Dephospho-CoA kinase domain-containing protein (Dcakd) in Mus musculus [Q8BHC4] (entries 1 to 175 of 350)

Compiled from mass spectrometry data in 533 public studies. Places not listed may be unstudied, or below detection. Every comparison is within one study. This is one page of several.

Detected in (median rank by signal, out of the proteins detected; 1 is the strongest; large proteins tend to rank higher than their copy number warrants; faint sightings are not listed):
late 1-cell embryo	rank 190 of 5200 (2 studies, 180 to 210)
late 2-cell embryo	rank 200 of 5200 (2 studies, 190 to 220)
germinal vesicle oocytes	rank 210 of 3800 (2 studies, 160 to 270)
MII oocytes	rank 240 of 3800 (4 studies, 180 to 300)
metaphase II oocytes	rank 160 of 1600 (1 study)
4-cell embryo	rank 200 of 2000 (3 studies, 190 to 420)
Neuro-2a cells	rank 380 of 5200 (4 studies, 260 to 670)
mini-oocytes	rank 500 of 6000 (1 study)
tail tendon	rank 320 of 2300 (1 study)
2-cell embryo	rank 290 of 1800 (2 studies, 190 to 390)
1-cell embryo	rank 310 of 2000 (2 studies, 160 to 460)
head	rank 530 of 5800 (1 study)
full-grown oocytes	rank 400 of 3200 (2 studies, 210 to 600)
oocytes	rank 360 of 2000 (8 studies, middle half 290 to 430)
embryo	rank 610 of 5400 (2 studies, 310 to 920)
cortical cultures (Mus musculus with Human alphaherpesvirus 1)	rank 540 of 4100 (1 study)
primary neurons	rank 810 of 9200 (1 study)
embryonic cerebral cortex	rank 670 of 6200 (2 studies, 630 to 700)
RAW264.7 cells (Mus musculus with Streptococcus suis)	rank 460 of 2800 (1 study)
somites	rank 780 of 7500 (1 study)
C2C12 myotubes	rank 550 of 3700 (4 studies, 230 to 1100)
anterior presomitic mesoderm	rank 790 of 7500 (1 study)
posterior presomitic mesoderm	rank 800 of 7400 (1 study)
cortical cultures	rank 620 of 4200 (1 study)
oocytes and preimplantation embryos	rank 500 of 2600 (1 study)
retinal progenitor cells	rank 690 of 4700 (1 study)
GT1-7 cells	rank 620 of 3700 (1 study)
Y1 cells	rank 600 of 3400 (1 study)
CGR8 cells	rank 810 of 6000 (1 study)
8-cell embryo	rank 460 of 1900 (4 studies, 230 to 700)
morula	rank 560 of 2400 (4 studies, 320 to 2000)
B16-F10 cells	rank 1000 of 7400 (1 study)
cardiomyocytes	rank 880 of 5500 (3 studies, 770 to 1900)
MEF cells	rank 870 of 5100 (1 study)
neural stem cells	rank 780 of 4000 (3 studies, 430 to 810)
J774A.1 cells	rank 950 of 5900 (1 study)
hippocampal neurons	rank 1100 of 7300 (2 studies, 730 to 1400)
primary myoblasts	rank 890 of 5000 (2 studies, 880 to 890)
cardiac outflow tract	rank 1100 of 6200 (1 study)
spermatocytes	rank 1100 of 7000 (1 study)
embryo head	rank 1200 of 7400 (1 study)
blastocyst	rank 930 of 4300 (4 studies, 540 to 2200)
pancreatic epithelial cells	rank 1000 of 5400 (1 study)
neuroblastoma tumor	rank 1300 of 8200 (2 studies, 480 to 2100)
neural progenitor cells	rank 910 of 4000 (2 studies, 730 to 1100)
Paneth cells (Mus musculus with Salmonella enterica)	rank 970 of 4600 (1 study)
gastruloids	rank 1100 of 5000 (1 study)
small cell lung cancer cells	rank 1200 of 5700 (1 study)
lens	rank 860 of 3100 (2 studies, 810 to 910)
C2C12 cells	rank 1200 of 6100 (2 studies, 1000 to 1400)
mixed forebrain culture	rank 920 of 3300 (1 study)
Paneth cells	rank 1100 of 4600 (1 study)
spermatogonia	rank 1300 of 5900 (2 studies, 790 to 1800)
spinal cord neural stem cells	rank 1200 of 5400 (1 study)
NSC-34 cells	rank 1300 of 6300 (1 study)
cortex	rank 1400 of 6700 (1 study)
neocortex	rank 1300 of 5100 (1 study)
embryonic stem cells	rank 1300 of 4900 (26 studies, middle half 1000 to 1600)
left ventricle	rank 1300 of 4800 (5 studies, 1100 to 2500)
fetal liver HSPCs	rank 1100 of 3800 (1 study)
embryonic fibroblasts	rank 1300 of 5300 (24 studies, middle half 1000 to 1900)
MIN6 cells	rank 1400 of 5600 (2 studies, 1000 to 1800)
gonadal white adipocytes	rank 1600 of 7600 (1 study)
cortical neurons	rank 1300 of 4900 (9 studies, middle half 980 to 1600)
LM3 cells	rank 1400 of 5800 (1 study)
E0771 cells	rank 1500 of 6000 (1 study)
muscle stem cells	rank 1500 of 5900 (2 studies, 1400 to 1600)
Hepa 1-6 cells	rank 1500 of 6100 (2 studies, 1100 to 1900)
forebrain excitatory neurons	rank 1300 of 4700 (1 study)
tenocytes	rank 1600 of 6200 (1 study)
IMG microglial cells	rank 1800 of 7700 (2 studies, 900 to 2600)
right ventricle	rank 1400 of 4900 (3 studies, 960 to 2100)
hepatocytes	rank 1400 of 4900 (4 studies, 700 to 2200)
mIMCD-3 cells	rank 1500 of 5100 (2 studies, 1400 to 1600)
pluripotent stem cells	rank 1700 of 7000 (1 study)
skeletal muscle fibers	rank 900 of 1800 (1 study)
NCU10K cells	rank 1300 of 3600 (1 study)
hematopoietic progenitor cells	rank 1700 of 6600 (1 study)
retina	rank 1500 of 4600 (8 studies, middle half 1400 to 1800)
stomach	rank 1900 of 7700 (3 studies, 1900 to 3800)
cortico-hippocampal neurons	rank 1400 of 3800 (1 study)
EpH4 cells	rank 950 of 1800 (1 study)
BMA3.1A7 cells	rank 1700 of 5500 (1 study)
blood progenitor cells	rank 2000 of 8300 (1 study)
liver-recruited macrophages	rank 1500 of 4600 (1 study)
cultured microglia	rank 1900 of 7000 (1 study)
kidney tubules	rank 1800 of 6100 (2 studies, 1700 to 1800)
KP-1 cells	rank 1400 of 3600 (1 study)
gonadal adipose tissue	rank 1800 of 6400 (1 study)
spinal cord stem cell cultures	rank 1600 of 4900 (1 study)
ovary	rank 2000 of 6900 (2 studies, 1900 to 2000)
cancer-associated fibroblasts	rank 1700 of 5500 (1 study)
spinal cord macrophages	rank 2200 of 8400 (1 study)
subcutaneous white adipose tissue	rank 1900 of 6100 (3 studies, 1200 to 3700)
cortical neurons (Mus musculus with West Nile virus)	rank 1700 of 4800 (1 study)
KPK cells	rank 1500 of 3700 (1 study)
pericytes	rank 1700 of 5000 (1 study)
heart	rank 1600 of 4200 (26 studies, middle half 1300 to 1900)
granulosa cells	rank 1400 of 3200 (1 study)
left atrium	rank 1800 of 5300 (2 studies, 1200 to 2400)
quadriceps muscle	rank 1700 of 4700 (2 studies, 1100 to 2200)
soleus muscle	rank 1700 of 4900 (4 studies, 1400 to 2000)
fibroblasts	rank 2000 of 6400 (2 studies, 1700 to 2300)
back skin	rank 1500 of 3600 (1 study)
hepatoma cells	rank 2400 of 8600 (1 study)
bone marrow inflammatory monocytes	rank 2100 of 6700 (1 study)
NIH-3T3 cells	rank 1700 of 4300 (7 studies, 800 to 2600)
Purkinje cells	rank 1300 of 2600 (1 study)
round spermatids	rank 2000 of 6100 (2 studies, 1900 to 2200)
right atrium	rank 1900 of 5500 (2 studies, 1200 to 2700)
CLU177 cells	rank 1700 of 4100 (1 study)
cerebellum	rank 2100 of 6300 (6 studies, 1100 to 3000)
intestinal organoids	rank 1900 of 5300 (2 studies, 1800 to 2000)
calvarial osteoblasts	rank 1800 of 4800 (1 study)
neural retina	rank 2100 of 6200 (2 studies, 1700 to 2500)
subcutaneous adipose tissue	rank 2500 of 8700 (1 study)
pancreas	rank 2300 of 7400 (2 studies, 2300 to 2400)
kidney medullary cells	rank 1700 of 4200 (1 study)
forepaw	rank 1600 of 3500 (1 study)
visceral adipose tissue	rank 2500 of 8700 (1 study)
lung tumor-derived cells	rank 1200 of 1800 (1 study)
gastrocnemius muscle	rank 1800 of 4300 (2 studies, 1100 to 2600)
Pfa1 cells	rank 1800 of 4100 (1 study)
large intestine	rank 2400 of 7300 (1 study)
heart left ventricle	rank 1800 of 4200 (5 studies, 1300 to 2200)
Pfa1 embryonic fibroblasts	rank 1200 of 1900 (1 study)
colon epithelial cells	rank 1900 of 4700 (5 studies, 1900 to 3700)
tibialis anterior muscle	rank 1500 of 3000 (1 study)
brain endothelial cells	rank 2100 of 5500 (3 studies, 1600 to 2800)
heart infarct border zone	rank 1500 of 2900 (1 study)
intestinal epithelial cells	rank 2400 of 7300 (1 study)
colon	rank 2600 of 8200 (4 studies, 1500 to 3800)
lymph node fibroblastic reticular cells	rank 1500 of 2800 (1 study)
immortalized macrophages	rank 2000 of 4900 (1 study)
dorsal root ganglion	rank 2700 of 8800 (2 studies, 2600 to 2800)
lung adenocarcinoma cells	rank 2200 of 5500 (1 study)
adipose tissue	rank 2400 of 6500 (1 study)
iKras PDAC cells	rank 2100 of 5100 (1 study)
inhibitory forebrain neurons	rank 1800 of 3800 (1 study)
liver	rank 2100 of 5300 (67 studies, middle half 1700 to 2600)
cardiac endothelial cells	rank 1400 of 2100 (1 study)
reprogrammed hepatocytes	rank 1800 of 3800 (1 study)
astrocytes	rank 2500 of 6800 (2 studies, 1700 to 3200)
microglia	rank 2300 of 6000 (7 studies, 1400 to 6600)
alveolar type 2 cells	rank 1800 of 3700 (1 study)
thoracic aorta	rank 2700 of 7900 (1 study)
dentate gyrus	rank 2100 of 4700 (1 study)
pancreatic cancer organoids	rank 2200 of 5100 (1 study)
lung	rank 2500 of 6600 (11 studies, middle half 2000 to 3500)
skeletal muscle	rank 1800 of 3300 (11 studies, middle half 1500 to 2100)
small intestine epithelium	rank 2200 of 4900 (1 study)
spinal cord	rank 2300 of 5300 (2 studies, 1200 to 3400)
muscle	rank 1900 of 3500 (1 study)
pulmonary artery smooth muscle cells	rank 1500 of 2200 (1 study)
hippocampus	rank 2300 of 5100 (24 studies, middle half 2000 to 2800)
testis	rank 2500 of 5900 (7 studies, 1200 to 4100)
primary hepatocytes	rank 2300 of 4900 (2 studies, 1700 to 2900)
gastric epithelial cells	rank 2200 of 4400 (1 study)
glomerulus	rank 2100 of 4200 (1 study)
bEnd.3 cells	rank 2400 of 5300 (2 studies, 1900 to 2900)
cortical astrocytes	rank 2700 of 6500 (1 study)
MPC3 cells	rank 1700 of 2500 (1 study)
lung tumor	rank 2400 of 5000 (2 studies, 2000 to 2800)
sciatic nerve	rank 2900 of 7100 (2 studies, 2200 to 3500)
sperm	rank 2200 of 4200 (3 studies, 1200 to 2400)
epididymal white adipose tissue	rank 2500 of 5500 (4 studies, 890 to 3100)
activated CD4+ T cells	rank 2400 of 4800 (1 study)
glomeruli	rank 3400 of 9700 (1 study)
brainstem	rank 2500 of 5000 (2 studies, 1400 to 3500)
BV-2 cells	rank 2800 of 6200 (3 studies, 2300 to 3100)
Th2 cells	rank 3000 of 7100 (1 study)
brain	rank 2700 of 5800 (31 studies, middle half 2000 to 3300)
kidney	rank 2700 of 5800 (18 studies, middle half 2200 to 3000)
AML12 cells	rank 2700 of 5800 (2 studies, 2600 to 2800)
diaphragm	rank 2800 of 6100 (1 study)